Zymomonas mobilis ZMO1417 (DEAD/DEAH box helicase domain protein)

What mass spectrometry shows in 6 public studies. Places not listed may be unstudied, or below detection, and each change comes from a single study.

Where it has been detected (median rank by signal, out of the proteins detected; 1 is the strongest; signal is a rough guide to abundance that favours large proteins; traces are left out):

  cultured cells: no. 180 of 1500 (6 studies, 69 to 450)

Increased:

  15 mM NH4Cl added for 60 min vs N2-fixing control without ammonium, in anaerobic minimal-medium cultures of Zymomonas mobilis ZM4 grown on glucose: 1.8× (n=2)
  15 mM NH4Cl added for 120 min vs N2-fixing control without ammonium, in anaerobic minimal-medium cultures of Zymomonas mobilis ZM4 grown on glucose: 2.1× (n=2)

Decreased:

  oxygen exposure for 60 min vs anaerobic time zero, in Zymomonas mobilis ZM4 cultures in minimal glucose medium: 1.6× (n=3)
  oxygen exposure for 120 min vs anaerobic time zero, in Zymomonas mobilis ZM4 cultures in minimal glucose medium: 1.7× (n=3)
  cellobiose-adapted growth vs glucose growth, in cell pellets of Zymomonas mobilis ZM4 expressing Caulobacter crescentus glycosyl hydrolase GH3: 10× (n=3)
  sucrose-adapted growth vs glucose growth, in cell pellets of Zymomonas mobilis ZM4 expressing Caulobacter crescentus glycosyl hydrolase GH3: 2.2× (n=3)
  cellobiose-adapted growth vs glucose growth, in extracellular fraction (culture supernatant) of Zymomonas mobilis ZM4 expressing Caulobacter crescentus glycosyl hydrolase GH3: 2.2× (n=3)
  aerobic vs anaerobic growth, rich medium, stationary phase, in Zymomonas mobilis ZM4 cells grown in rich medium with glucose: 2.9× (n=3)
  minimal vs rich medium, anaerobic, growth phase, in Zymomonas mobilis ZM4 cells grown in minimal medium with glucose vs Zymomonas mobilis ZM4 cells grown in rich medium with glucose: 1.7× (n=3)
  minimal vs rich medium, anaerobic, stationary phase, in Zymomonas mobilis ZM4 cells grown in minimal medium with glucose vs Zymomonas mobilis ZM4 cells grown in rich medium with glucose: 5.5× (n=3)
  ammonium-limited shift to N2 fixation (1 h) vs ammonium-replete control at 1 h, in anaerobic minimal-medium cultures of Zymomonas mobilis ZM4 grown on glucose: 2.1× (n=2)
  ammonium-limited shift to N2 fixation (2 h) vs ammonium-replete control at 2 h, in anaerobic minimal-medium cultures of Zymomonas mobilis ZM4 grown on glucose: 6× (n=2)
  6 h vs first sample during ammonium-limited shift to N2 fixation, in anaerobic minimal-medium cultures of Zymomonas mobilis ZM4 grown on glucose: 5.8× (n=3)
  0.6 M ethanol vs untreated minimal medium, in Zymomonas mobilis ZM4 cultures grown anaerobically: 1.7× (n=3)
  0.8 M ethanol vs untreated minimal medium, in Zymomonas mobilis ZM4 cultures grown anaerobically: 2.1× (n=3)
  0.1 M isobutanol vs untreated minimal medium, in Zymomonas mobilis ZM4 cultures grown anaerobically: 1.8× (n=4)
  0.15 M isobutanol vs untreated minimal medium, in Zymomonas mobilis ZM4 cultures grown anaerobically: 4.4× (n=4)